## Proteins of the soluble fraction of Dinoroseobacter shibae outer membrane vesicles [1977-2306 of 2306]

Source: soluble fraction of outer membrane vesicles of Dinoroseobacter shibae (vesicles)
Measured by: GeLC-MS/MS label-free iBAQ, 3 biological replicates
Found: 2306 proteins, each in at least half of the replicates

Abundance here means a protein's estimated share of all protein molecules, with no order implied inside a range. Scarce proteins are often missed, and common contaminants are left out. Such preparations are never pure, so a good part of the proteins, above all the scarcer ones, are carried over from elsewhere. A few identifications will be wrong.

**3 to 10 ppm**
Gene or accession	Protein
Dshi_0014	Glycosyltransferase
Dshi_0108	GT-D fold-like domain-containing protein
Dshi_0120	GCN5-related N-acetyltransferase[Dinoroseobacter shibae DFL-12 DSM 16493]
Dshi_0163	chromosome segregation protein SMC[Dinoroseobacter shibae DFL-12 DSM 16493]
Dshi_0192	2-amino-4-hydroxy-6-[Dinoroseobacter shibae DFL-12 DSM 16493]
Dshi_0209	Nucleotide-binding protein Dshi_0209
Dshi_0316	phosphoglycolate phosphatase[Dinoroseobacter shibae DFL-12 DSM 16493]
Dshi_0480	Uncharacterized protein
Dshi_0557	GreA/GreB family elongation factor[Dinoroseobacter shibae DFL-12 DSM 16493]
Dshi_0559	protein of unknown function DUF1636[Dinoroseobacter shibae DFL-12 DSM 16493]
Dshi_0575	Uncharacterized protein
Dshi_0585	capsule polysaccharide export[Dinoroseobacter shibae DFL-12 DSM 16493]
Dshi_0689	methylisocitrate lyase[Dinoroseobacter shibae DFL-12 DSM 16493]
Dshi_0709	acyl CoA:acetate/3-ketoacid CoA transferase,[Dinoroseobacter shibae DFL-12 DSM 16493]
Dshi_0727	transcriptional regulator[Dinoroseobacter shibae DFL-12 DSM 16493]
Dshi_0737	heat shock protein DnaJ domain protein[Dinoroseobacter shibae DFL-12 DSM 16493]
Dshi_0767	glyoxalase/bleomycin resistance[Dinoroseobacter shibae DFL-12 DSM 16493]
Dshi_0837	glutathione S-transferase domain protein[Dinoroseobacter shibae DFL-12 DSM 16493]
Dshi_0856	protein of unknown function DUF404[Dinoroseobacter shibae DFL-12 DSM 16493]
Dshi_0867	amidohydrolase 2[Dinoroseobacter shibae DFL-12 DSM 16493]
Dshi_0902	protein of unknown function DUF214[Dinoroseobacter shibae DFL-12 DSM 16493]
Dshi_1070	DUF1638 domain-containing protein
Dshi_1138	DNA protecting protein DprA[Dinoroseobacter shibae DFL-12 DSM 16493]
Dshi_1189	permease YjgP/YjgQ family protein[Dinoroseobacter shibae DFL-12 DSM 16493]
Dshi_1230	kynureninase[Dinoroseobacter shibae DFL-12 DSM 16493]
Dshi_1268	PfkB domain protein[Dinoroseobacter shibae DFL-12 DSM 16493]
Dshi_1273	transcriptional regulator[Dinoroseobacter shibae DFL-12 DSM 16493]
Dshi_1297	acyl-CoA dehydrogenase domain protein[Dinoroseobacter shibae DFL-12 DSM 16493]
Dshi_1303	hydroxymethylglutaryl-CoA lyase[Dinoroseobacter shibae DFL-12 DSM 16493]
Dshi_1304	enoyl-CoA hydratase/isomerase[Dinoroseobacter shibae DFL-12 DSM 16493]
Dshi_1329	proton-translocating NADH-quinone[Dinoroseobacter shibae DFL-12 DSM 16493]
Dshi_1340	Na+/solute symporter[Dinoroseobacter shibae DFL-12 DSM 16493]
Dshi_1472	phospholipid/glycerol acyltransferase[Dinoroseobacter shibae DFL-12 DSM 16493]
Dshi_1528	YicC family protein
Dshi_1553	AraD-like aldolase/epimerase[Dinoroseobacter shibae DFL-12 DSM 16493]
Dshi_1596	HTH tetR-type domain-containing protein
Dshi_1691	cobalamin (vitamin B12) biosynthesis CbiD[Dinoroseobacter shibae DFL-12 DSM 16493]
Dshi_1693	cobyrinic acid A,C-diamide synthase[Dinoroseobacter shibae DFL-12 DSM 16493]
Dshi_1715	Sulfotransferase
Dshi_1730	iron-sulfur cluster assembly accessory protein[Dinoroseobacter shibae DFL-12 DSM 16493]
Dshi_1836	Hedgehog/Intein (Hint) domain-containing protein
Dshi_1874	putative regulatory protein[Dinoroseobacter shibae DFL-12 DSM 16493]
Dshi_1925	putative ATPase[Dinoroseobacter shibae DFL-12 DSM 16493]
Dshi_1926	primosomal protein N[Dinoroseobacter shibae DFL-12 DSM 16493]
Dshi_1956	putative NAD-dependent epimerase/dehydratase[Dinoroseobacter shibae DFL-12 DSM 16493]
Dshi_2058	short chain dehydrogenase / reductase[Dinoroseobacter shibae DFL-12 DSM 16493]
Dshi_2096	cobyric acid synthase[Dinoroseobacter shibae DFL-12 DSM 16493]
Dshi_2127	Uncharacterized protein
Dshi_2144	threonine aldolase[Dinoroseobacter shibae DFL-12 DSM 16493]
Dshi_2207	DUF4864 domain-containing protein
Dshi_2220	Co-chaperone DjlA N-terminal domain-containing protein
Dshi_2238	transcriptional regulator[Dinoroseobacter shibae DFL-12 DSM 16493]
Dshi_2263	putative sarcosine oxidase[Dinoroseobacter shibae DFL-12 DSM 16493]
Dshi_2264	putative sarcosine oxidase[Dinoroseobacter shibae DFL-12 DSM 16493]
Dshi_2281	periplasmic binding protein[Dinoroseobacter shibae DFL-12 DSM 16493]
Dshi_2410	trans-sulfuration enzyme family protein[Dinoroseobacter shibae DFL-12 DSM 16493]
Dshi_2445	transcriptional regulator[Dinoroseobacter shibae DFL-12 DSM 16493]
Dshi_2512	tRNA-dihydrouridine synthase A[Dinoroseobacter shibae DFL-12 DSM 16493]
Dshi_2538	Fumarylacetoacetase-like C-terminal domain-containing protein
Dshi_2580	ATP-dependent RNA helicase[Dinoroseobacter shibae DFL-12 DSM 16493]
Dshi_2667	ABC transporter[Dinoroseobacter shibae DFL-12 DSM 16493]
Dshi_2679	putative ABC transporter permease[Dinoroseobacter shibae DFL-12 DSM 16493]
Dshi_2766	Uncharacterized transporter
Dshi_2771	guanine deaminase[Dinoroseobacter shibae DFL-12 DSM 16493]
Dshi_2815	Heme NO-binding domain-containing protein
Dshi_2863	Glycosyltransferase
Dshi_3058	TIGR02302 family protein
Dshi_3114	DUF58 domain-containing protein
Dshi_3204	polysaccharide deacetylase[Dinoroseobacter shibae DFL-12 DSM 16493]
Dshi_3206	transcriptional regulator[Dinoroseobacter shibae DFL-12 DSM 16493]
Dshi_3423	RNA polymerase sigma factor[Dinoroseobacter shibae DFL-12 DSM 16493]
Dshi_3429	metal dependent phosphohydrolase[Dinoroseobacter shibae DFL-12 DSM 16493]
Dshi_3479	P-hydroxybenzoate hydroxylase[Dinoroseobacter shibae DFL-12 DSM 16493]
Dshi_3584	RNA polymerase sigma-54 factor[Dinoroseobacter shibae DFL-12 DSM 16493]
Dshi_3650	Secreted protein
Dshi_3653	DNA-directed DNA polymerase[Dinoroseobacter shibae DFL-12 DSM 16493]
Dshi_3654	Reverse transcriptase domain-containing protein
Dshi_3818	phenylacetate-CoA oxygenase[Dinoroseobacter shibae DFL-12 DSM 16493]
Dshi_3951	apolipoprotein N-acyltransferase[Dinoroseobacter shibae DFL-12 DSM 16493]
Dshi_3984	Uncharacterized protein
Dshi_4133	oligosaccharide biosynthesis protein Alg14 like[Dinoroseobacter shibae DFL-12 DSM 16493]
Dshi_4206	aminotransferase class IV[Dinoroseobacter shibae DFL-12 DSM 16493]
Dshi_5003	AB hydrolase-1 domain-containing protein
ispE	4-diphosphocytidyl-2-C-methyl-D-erythritol kinase
lpxK	Tetraacyldisaccharide 4'-kinase
nadD	Probable nicotinate-nucleotide adenylyltransferase
xylA	Xylose isomerase

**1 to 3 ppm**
Id	Protein name
Dshi_0029	protein of unknown function DUF1159[Dinoroseobacter shibae DFL-12 DSM 16493]
Dshi_0040	protein of unknown function DUF1330[Dinoroseobacter shibae DFL-12 DSM 16493]
Dshi_0053	HI0933 family protein[Dinoroseobacter shibae DFL-12 DSM 16493]
Dshi_0210	HPr kinase/phosphorylase[Dinoroseobacter shibae DFL-12 DSM 16493]
Dshi_0232	Hedgehog/Intein (Hint) domain-containing protein
Dshi_0283	DUF5615 domain-containing protein
Dshi_0329	diguanylate cyclase/phosphodiesterase[Dinoroseobacter shibae DFL-12 DSM 16493]
Dshi_0339	protein of unknown function DUF849[Dinoroseobacter shibae DFL-12 DSM 16493]
Dshi_0382	phenylacetate-CoA ligase[Dinoroseobacter shibae DFL-12 DSM 16493]
Dshi_0386	N-formylglutamate amidohydrolase[Dinoroseobacter shibae DFL-12 DSM 16493]
Dshi_0414	GreA/GreB family elongation factor[Dinoroseobacter shibae DFL-12 DSM 16493]
Dshi_0421	phospholipase D/Transphosphatidylase[Dinoroseobacter shibae DFL-12 DSM 16493]
Dshi_0452	coenzyme PQQ biosynthesis protein C[Dinoroseobacter shibae DFL-12 DSM 16493]
Dshi_0473	alcohol dehydrogenase class[Dinoroseobacter shibae DFL-12 DSM 16493]
Dshi_0474	S-formylglutathione hydrolase[Dinoroseobacter shibae DFL-12 DSM 16493]
Dshi_0530	ribose/xylose/arabinose/galactoside ABC-type[Dinoroseobacter shibae DFL-12 DSM 16493]
Dshi_0532	transcriptional regulator[Dinoroseobacter shibae DFL-12 DSM 16493]
Dshi_0550	transcriptional regulator[Dinoroseobacter shibae DFL-12 DSM 16493]
Dshi_0555	ribulokinase[Dinoroseobacter shibae DFL-12 DSM 16493]
Dshi_0587	putative transcriptional regulator[Dinoroseobacter shibae DFL-12 DSM 16493]
Dshi_0589	SseB protein N-terminal domain-containing protein
Dshi_0590	D-isomer specific 2-hydroxyacid dehydrogenase[Dinoroseobacter shibae DFL-12 DSM 16493]
Dshi_0629	periplasmic substrate-binding protein[Dinoroseobacter shibae DFL-12 DSM 16493]
Dshi_0631	glycerol-3-phosphate regulon repressor[Dinoroseobacter shibae DFL-12 DSM 16493]
Dshi_0633	phosphate acetyltransferase[Dinoroseobacter shibae DFL-12 DSM 16493]
Dshi_0651	NUDIX hydrolase[Dinoroseobacter shibae DFL-12 DSM 16493]
Dshi_0694	transcriptional regulator[Dinoroseobacter shibae DFL-12 DSM 16493]
Dshi_0696	3-isopropylmalate dehydratase, small subunit[Dinoroseobacter shibae DFL-12 DSM 16493]
Dshi_0700	AMP-dependent synthetase and ligase[Dinoroseobacter shibae DFL-12 DSM 16493]
Dshi_0701	methyltransferase domain protein[Dinoroseobacter shibae DFL-12 DSM 16493]
Dshi_0705	Glycosyltransferase 61 catalytic domain-containing protein
Dshi_0716	transcriptional regulator[Dinoroseobacter shibae DFL-12 DSM 16493]
Dshi_0770	arsenate reductase and related[Dinoroseobacter shibae DFL-12 DSM 16493]
Dshi_0775	tartrate dehydrogenase[Dinoroseobacter shibae DFL-12 DSM 16493]
Dshi_0800	transcriptional regulator[Dinoroseobacter shibae DFL-12 DSM 16493]
Dshi_0812	transcriptional regulator[Dinoroseobacter shibae DFL-12 DSM 16493]
Dshi_0850	DEAD/DEAH box helicase domain protein[Dinoroseobacter shibae DFL-12 DSM 16493]
Dshi_0855	transglutaminase domain protein[Dinoroseobacter shibae DFL-12 DSM 16493]
Dshi_0901	ABC transporter related[Dinoroseobacter shibae DFL-12 DSM 16493]
Dshi_0921	DNA-directed DNA polymerase[Dinoroseobacter shibae DFL-12 DSM 16493]
Dshi_0938	transcriptional regulator[Dinoroseobacter shibae DFL-12 DSM 16493]
Dshi_0959	transcriptional regulator[Dinoroseobacter shibae DFL-12 DSM 16493]
Dshi_0969	mannitol dehydrogenase domain protein[Dinoroseobacter shibae DFL-12 DSM 16493]
Dshi_0975	transcriptional regulator[Dinoroseobacter shibae DFL-12 DSM 16493]
Dshi_0992	type III restriction protein res subunit[Dinoroseobacter shibae DFL-12 DSM 16493]
Dshi_1002	cystathionine gamma-synthase[Dinoroseobacter shibae DFL-12 DSM 16493]
Dshi_1020	Uncharacterized protein
Dshi_1034	transcriptional regulator[Dinoroseobacter shibae DFL-12 DSM 16493]
Dshi_1039	monooxygenase FAD-binding[Dinoroseobacter shibae DFL-12 DSM 16493]
Dshi_1051	MmgE/PrpD family protein[Dinoroseobacter shibae DFL-12 DSM 16493]
Dshi_1057	L-carnitine dehydratase/bile acid-inducible[Dinoroseobacter shibae DFL-12 DSM 16493]
Dshi_1080	integral membrane sensor signal transduction[Dinoroseobacter shibae DFL-12 DSM 16493]
Dshi_1086	Uncharacterized protein
Dshi_1092	carboxyvinyl-carboxyphosphonatephosphorylmutase[Dinoroseobacter shibae DFL-12 DSM 16493]
Dshi_1114	tRNA(Ile)-lysidine synthetase[Dinoroseobacter shibae DFL-12 DSM 16493]
Dshi_1119	DEAD/H associated domain protein[Dinoroseobacter shibae DFL-12 DSM 16493]
Dshi_1182	5-aminolevulinic acid synthase[Dinoroseobacter shibae DFL-12 DSM 16493]
Dshi_1190	permease YjgP/YjgQ family protein[Dinoroseobacter shibae DFL-12 DSM 16493]
Dshi_1269	thiamine pyrophosphate protein central region[Dinoroseobacter shibae DFL-12 DSM 16493]
Dshi_1271	xylose isomerase domain protein TIM barrel[Dinoroseobacter shibae DFL-12 DSM 16493]
Dshi_1276	ABC transporter related[Dinoroseobacter shibae DFL-12 DSM 16493]
Dshi_1284	chorismate mutase related enzyme[Dinoroseobacter shibae DFL-12 DSM 16493]
Dshi_1286	Membrane-anchored protein
Dshi_1291	DNA alkylation repair enzyme[Dinoroseobacter shibae DFL-12 DSM 16493]
Dshi_1345	sec-independent protein translocase[Dinoroseobacter shibae DFL-12 DSM 16493]
Dshi_1360	protein of unknown function DUF1486[Dinoroseobacter shibae DFL-12 DSM 16493]
Dshi_1366	aminotransferase class-III[Dinoroseobacter shibae DFL-12 DSM 16493]
Dshi_1372	binding-protein-dependent transport systems[Dinoroseobacter shibae DFL-12 DSM 16493]
Dshi_1383	ABC transporter related[Dinoroseobacter shibae DFL-12 DSM 16493]
Dshi_1416	ABC transporter related[Dinoroseobacter shibae DFL-12 DSM 16493]
Dshi_1464	GCN5-related N-acetyltransferase[Dinoroseobacter shibae DFL-12 DSM 16493]
Dshi_1495	undecaprenyl diphosphate synthase[Dinoroseobacter shibae DFL-12 DSM 16493]
Dshi_1532	histidine kinase[Dinoroseobacter shibae DFL-12 DSM 16493]
Dshi_1583	lipoyl synthase[Dinoroseobacter shibae DFL-12 DSM 16493]
Dshi_1632	cysteine desulfurase[Dinoroseobacter shibae DFL-12 DSM 16493]
Dshi_1658	metal transport system ATP-binding protein[Dinoroseobacter shibae DFL-12 DSM 16493]
Dshi_1675	Methylenetetrahydrofolate reductase (NAD(P)H)
Dshi_1707	putative acyl-CoA N-acyltransferases (Nat)[Dinoroseobacter shibae DFL-12 DSM 16493]
Dshi_1735	agmatinase[Dinoroseobacter shibae DFL-12 DSM 16493]
Dshi_1746	HTH-type transcriptional regulator[Dinoroseobacter shibae DFL-12 DSM 16493]
Dshi_1761	putative acyltransferase[Dinoroseobacter shibae DFL-12 DSM 16493]
Dshi_1762	putative indolepyruvate oxidoreductase[Dinoroseobacter shibae DFL-12 DSM 16493]
Dshi_1766	LysM domain-containing protein
Dshi_1798	anthranilate synthase component II[Dinoroseobacter shibae DFL-12 DSM 16493]
Dshi_1819	putative transcriptional regulator[Dinoroseobacter shibae DFL-12 DSM 16493]
Dshi_1835	putative transcriptional regulator[Dinoroseobacter shibae DFL-12 DSM 16493]
Dshi_1867	glutamine synthetase 3[Dinoroseobacter shibae DFL-12 DSM 16493]
Dshi_1893	LOV-regulator, Blue-light sensing[Dinoroseobacter shibae DFL-12 DSM 16493]
Dshi_1909	Uracil-DNA glycosylase-like domain-containing protein
Dshi_1916	Uncharacterized protein
Dshi_1918	putative modification methylase[Dinoroseobacter shibae DFL-12 DSM 16493]
Dshi_1921	histidine kinase[Dinoroseobacter shibae DFL-12 DSM 16493]
Dshi_1939	putative ABC transporter permease protein[Dinoroseobacter shibae DFL-12 DSM 16493]
Dshi_1943	cytosine deaminase[Dinoroseobacter shibae DFL-12 DSM 16493]
Dshi_2006	putative blue-light photoreceptor[Dinoroseobacter shibae DFL-12 DSM 16493]
Dshi_2012	putative ABC transporter inner membrane[Dinoroseobacter shibae DFL-12 DSM 16493]
Dshi_2018	Uncharacterized protein
Dshi_2019	putative glutamate synthase
Dshi_2056	Nudix hydrolase domain-containing protein
Dshi_2059	Kinase
Dshi_2073	Jacalin-type lectin domain-containing protein
Dshi_2091	putative glycosyltransferase[Dinoroseobacter shibae DFL-12 DSM 16493]
Dshi_2100	putative integrase[Dinoroseobacter shibae DFL-12 DSM 16493]
Dshi_2125	HTH-type transcriptional regulator[Dinoroseobacter shibae DFL-12 DSM 16493]
Dshi_2141	Tellurite resistance TerB family protein
Dshi_2205	Co-chaperone DjlA N-terminal domain-containing protein
Dshi_2237	Uncharacterized protein
Dshi_2279	two component transcriptional regulator[Dinoroseobacter shibae DFL-12 DSM 16493]
Dshi_2395	transcriptional regulator[Dinoroseobacter shibae DFL-12 DSM 16493]
Dshi_2415	UDP-3-O-[3-hydroxymyristoyl] N-acetylglucosamine[Dinoroseobacter shibae DFL-12 DSM 16493]
Dshi_2475	protein mraZ[Dinoroseobacter shibae DFL-12 DSM 16493]
Dshi_2488	HTH cro/C1-type domain-containing protein
Dshi_2517	Metallo-beta-lactamase domain-containing protein
Dshi_2522	putative peroxiredoxin[Dinoroseobacter shibae DFL-12 DSM 16493]
Dshi_2537	putative 4,5-dihydroxyphthalate decarboxylase[Dinoroseobacter shibae DFL-12 DSM 16493]
Dshi_2567	multi-sensor signal transduction histidine[Dinoroseobacter shibae DFL-12 DSM 16493]
Dshi_2570	transcriptional regulator[Dinoroseobacter shibae DFL-12 DSM 16493]
Dshi_2650	Methyltransferase
Dshi_2699	putative high-affinity branched-chain amino acid[Dinoroseobacter shibae DFL-12 DSM 16493]
Dshi_2708	sensor hybrid histidine kinase[Dinoroseobacter shibae DFL-12 DSM 16493]
Dshi_2721	putative metallopeptidase[Dinoroseobacter shibae DFL-12 DSM 16493]
Dshi_2739	putative thiamine pyrophosphokinase[Dinoroseobacter shibae DFL-12 DSM 16493]
Dshi_2740	Lipoprotein
Dshi_2759	putative oxidoreductase[Dinoroseobacter shibae DFL-12 DSM 16493]
Dshi_2773	amidohydrolase[Dinoroseobacter shibae DFL-12 DSM 16493]
Dshi_2810	Regulatory protein SoxS
Dshi_2812	transcriptional regulator[Dinoroseobacter shibae DFL-12 DSM 16493]
Dshi_2814	guanylate cyclase
Dshi_2822	NUDIX hydrolase[Dinoroseobacter shibae DFL-12 DSM 16493]
Dshi_2828	AAA+ ATPase domain-containing protein
Dshi_2852	transcriptional regulator[Dinoroseobacter shibae DFL-12 DSM 16493]
Dshi_2904	Double-transmembrane region domain protein
Dshi_2907	Proteophosphoglycan
Dshi_2915	Nudix hydrolase domain-containing protein
Dshi_2923	Signal transduction histidine kinase 5TM receptor LytS transmembrane region domain-containing protein
Dshi_2928	UPF0260 protein Dshi_2928
Dshi_2986	YgjP-like metallopeptidase domain-containing protein
Dshi_2991	DUF1643 domain-containing protein
Dshi_2992	Haloacetate dehalogenase H-1[Dinoroseobacter shibae DFL-12 DSM 16493]
Dshi_2998	putative mechanosensitive ion channel[Dinoroseobacter shibae DFL-12 DSM 16493]
Dshi_3024	ADA regulatory protein[Dinoroseobacter shibae DFL-12 DSM 16493]
Dshi_3038	transcriptional regulator[Dinoroseobacter shibae DFL-12 DSM 16493]
Dshi_3064	DNA-3-methyladenine glycosylase 1[Dinoroseobacter shibae DFL-12 DSM 16493]
Dshi_3065	EAL domain protein[Dinoroseobacter shibae DFL-12 DSM 16493]
Dshi_3083	protein of unknown function DUF179[Dinoroseobacter shibae DFL-12 DSM 16493]
Dshi_3116	von Willebrand factor type A domain protein[Dinoroseobacter shibae DFL-12 DSM 16493]
Dshi_3119	citrate synthase[Dinoroseobacter shibae DFL-12 DSM 16493]
Dshi_3124	transcriptional regulatory protein QseB[Dinoroseobacter shibae DFL-12 DSM 16493]
Dshi_3151	transcriptional regulator[Dinoroseobacter shibae DFL-12 DSM 16493]
Dshi_3152	Putative hydro-lyase Dshi_3152
Dshi_3209	SMODS and SLOG-associating 2TM effector domain-containing protein
Dshi_3215	CRISPR-associated protein, Cse1 family[Dinoroseobacter shibae DFL-12 DSM 16493]
Dshi_3273	Lipid A biosynthesis acyltransferase
Dshi_3283	molybdopterin-guanine dinucleotide biosynthesis[Dinoroseobacter shibae DFL-12 DSM 16493]
Dshi_3292	Glycosyl transferase family 2
Dshi_3319	metallophosphoesterase[Dinoroseobacter shibae DFL-12 DSM 16493]
Dshi_3329	enoyl-CoA hydratase/isomerase[Dinoroseobacter shibae DFL-12 DSM 16493]
Dshi_3354	predicted ATPase involved in cell division FtsE[Dinoroseobacter shibae DFL-12 DSM 16493]
Dshi_3373	chromosomal replication initiation protein[Dinoroseobacter shibae DFL-12 DSM 16493]
Dshi_3375	DNA replication and repair protein RecF[Dinoroseobacter shibae DFL-12 DSM 16493]
Dshi_3390	metallophosphoesterase[Dinoroseobacter shibae DFL-12 DSM 16493]
Dshi_3394	oxidoreductase domain protein[Dinoroseobacter shibae DFL-12 DSM 16493]
Dshi_3403	acyl-CoA synthetase (AMP-forming)/AMP-acid[Dinoroseobacter shibae DFL-12 DSM 16493]
Dshi_3432	sensor histidine kinase RegB[Dinoroseobacter shibae DFL-12 DSM 16493]
Dshi_3434	protein of unknown function UPF0079[Dinoroseobacter shibae DFL-12 DSM 16493]
Dshi_3477	protocatechuate 3,4-dioxygenase beta chain[Dinoroseobacter shibae DFL-12 DSM 16493]
Dshi_3526	1-deoxy-D-xylulose-5-phosphate synthase[Dinoroseobacter shibae DFL-12 DSM 16493]
Dshi_3536	magnesium-chelatase subunit H[Dinoroseobacter shibae DFL-12 DSM 16493]
Dshi_3569	DNA repair protein RadC[Dinoroseobacter shibae DFL-12 DSM 16493]
Dshi_3632	L-carnitine dehydratase/bile acid-inducible[Dinoroseobacter shibae DFL-12 DSM 16493]
Dshi_3648	P-type DNA transfer ATPase VirB11[Dinoroseobacter shibae DFL-12 DSM 16493]
Dshi_3686	ATPase[Dinoroseobacter shibae DFL-12 DSM 16493]
Dshi_3718	transcriptional regulator[Dinoroseobacter shibae DFL-12 DSM 16493]
Dshi_3722	AMP-dependent synthetase and ligase[Dinoroseobacter shibae DFL-12 DSM 16493]
Dshi_3724	extracellular ligand-binding receptor[Dinoroseobacter shibae DFL-12 DSM 16493]
Dshi_3773	two component integral membrane sensor signal[Dinoroseobacter shibae DFL-12 DSM 16493]
Dshi_3789	heavy metal translocating P-type ATPase[Dinoroseobacter shibae DFL-12 DSM 16493]
Dshi_3811	fumarylacetoacetase[Dinoroseobacter shibae DFL-12 DSM 16493]
Dshi_3812	homogentisate 1,2-dioxygenase[Dinoroseobacter shibae DFL-12 DSM 16493]
Dshi_3827	phenylacetic acid degradation protein PaaZ[Dinoroseobacter shibae DFL-12 DSM 16493]
Dshi_3844	cyclic nucleotide-binding protein[Dinoroseobacter shibae DFL-12 DSM 16493]
Dshi_3867	Uncharacterized protein
Dshi_3976	CagE TrbE VirB component of type IV transporter[Dinoroseobacter shibae DFL-12 DSM 16493]
Dshi_4088	Uncharacterized protein
Dshi_4105	resolvase domain protein[Dinoroseobacter shibae DFL-12 DSM 16493]
Dshi_4207	protein of unknown function DUF900 hydrolase[Dinoroseobacter shibae DFL-12 DSM 16493]
Dshi_5006	hypothetical protein[Dinoroseobacter shibae DFL-12 DSM 16493]
dut	Deoxyuridine 5'-triphosphate nucleotidohydrolase
hisE	Phosphoribosyl-ATP pyrophosphatase
hisI	Phosphoribosyl-AMP cyclohydrolase
lipB	Octanoyltransferase
miaA	tRNA dimethylallyltransferase
recO	DNA repair protein RecO
ttcA	tRNA-cytidine(32) 2-sulfurtransferase

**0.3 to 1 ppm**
Gene or accession	Description
Dshi_0110	protein of unknown function DUF188[Dinoroseobacter shibae DFL-12 DSM 16493]
Dshi_0251	efflux transporter[Dinoroseobacter shibae DFL-12 DSM 16493]
Dshi_0363	DNA mismatch repair protein MutL[Dinoroseobacter shibae DFL-12 DSM 16493]
Dshi_0385	DNA-directed DNA polymerase IV[Dinoroseobacter shibae DFL-12 DSM 16493]
Dshi_0434	carbamate kinase[Dinoroseobacter shibae DFL-12 DSM 16493]
Dshi_0647	FG-GAP repeat protein
Dshi_0671	ribosomal RNA small subunit methyltransferase C[Dinoroseobacter shibae DFL-12 DSM 16493]
Dshi_0688	fumarate reductase/succinate dehydrogenase[Dinoroseobacter shibae DFL-12 DSM 16493]
Dshi_0691	hydantoin utilization protein A[Dinoroseobacter shibae DFL-12 DSM 16493]
Dshi_0695	3-isopropylmalate dehydratase, large subunit[Dinoroseobacter shibae DFL-12 DSM 16493]
Dshi_0789	potassium efflux system protein[Dinoroseobacter shibae DFL-12 DSM 16493]
Dshi_0839	acyl-CoA dehydrogenase domain protein[Dinoroseobacter shibae DFL-12 DSM 16493]
Dshi_0870	transcriptional regulator[Dinoroseobacter shibae DFL-12 DSM 16493]
Dshi_1250	ABC transporter related[Dinoroseobacter shibae DFL-12 DSM 16493]
Dshi_1272	oxidoreductase domain protein[Dinoroseobacter shibae DFL-12 DSM 16493]
Dshi_1289	glutamine amidotransferase class-I[Dinoroseobacter shibae DFL-12 DSM 16493]
Dshi_1376	creatininase[Dinoroseobacter shibae DFL-12 DSM 16493]
Dshi_1465	GCN5-related N-acetyltransferase[Dinoroseobacter shibae DFL-12 DSM 16493]
Dshi_1689	DNA-glycosylase family protein[Dinoroseobacter shibae DFL-12 DSM 16493]
Dshi_1820	putative mannosyl-3-phosphoglycerate[Dinoroseobacter shibae DFL-12 DSM 16493]
Dshi_1837	yjeF related protein[Dinoroseobacter shibae DFL-12 DSM 16493]
Dshi_1865	HEPN domain-containing protein
Dshi_1972	putative pyruvate dehydrogenase complex[Dinoroseobacter shibae DFL-12 DSM 16493]
Dshi_1982	aldo/keto reductase family protein[Dinoroseobacter shibae DFL-12 DSM 16493]
Dshi_1985	aldo/keto reductase family protein[Dinoroseobacter shibae DFL-12 DSM 16493]
Dshi_2042	taurin--pyruvate aminotransferase[Dinoroseobacter shibae DFL-12 DSM 16493]
Dshi_2126	creatinase[Dinoroseobacter shibae DFL-12 DSM 16493]
Dshi_2271	transcriptional regulator[Dinoroseobacter shibae DFL-12 DSM 16493]
Dshi_2443	3-hydroxyisobutyrate dehydrogenase related[Dinoroseobacter shibae DFL-12 DSM 16493]
Dshi_2589	DNA ligase[Dinoroseobacter shibae DFL-12 DSM 16493]
Dshi_2834	putative virulence factor[Dinoroseobacter shibae DFL-12 DSM 16493]
Dshi_2896	FAD-binding oxidoreductase/transferase[Dinoroseobacter shibae DFL-12 DSM 16493]
Dshi_2903	Glutamine amidotransferase domain-containing protein
Dshi_3068	transcriptional regulator[Dinoroseobacter shibae DFL-12 DSM 16493]
Dshi_3081	efflux transporter[Dinoroseobacter shibae DFL-12 DSM 16493]
Dshi_3164	ferredoxin-type protein NapG[Dinoroseobacter shibae DFL-12 DSM 16493]
Dshi_3448	DNA polymerase III subunit epsilon[Dinoroseobacter shibae DFL-12 DSM 16493]
Dshi_3499	SAM-dependent methyltransferase[Dinoroseobacter shibae DFL-12 DSM 16493]
Dshi_3641	CagE TrbE VirB component of type IV transporter[Dinoroseobacter shibae DFL-12 DSM 16493]
Dshi_3680	resolvase[Dinoroseobacter shibae DFL-12 DSM 16493]
Dshi_3713	TIGR02444 family protein
Dshi_3833	phospholipase D/Transphosphatidylase[Dinoroseobacter shibae DFL-12 DSM 16493]
Dshi_3989	relaxase/mobilization nuclease family protein[Dinoroseobacter shibae DFL-12 DSM 16493]
Dshi_4145	glycosyl transferase family 2[Dinoroseobacter shibae DFL-12 DSM 16493]
Dshi_4200	carbon monoxide dehydrogenase medium chain CoxM[Dinoroseobacter shibae DFL-12 DSM 16493]
Dshi_5002	hypothtical protein[Dinoroseobacter shibae DFL-12 DSM 16493]
Dshi_5004	D-lactate dehydrogenase[Dinoroseobacter shibae DFL-12 DSM 16493]

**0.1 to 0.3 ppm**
Id	Name
Dshi_0644	excinuclease ABC[Dinoroseobacter shibae DFL-12 DSM 16493]
Dshi_2889	putative peptidase[Dinoroseobacter shibae DFL-12 DSM 16493]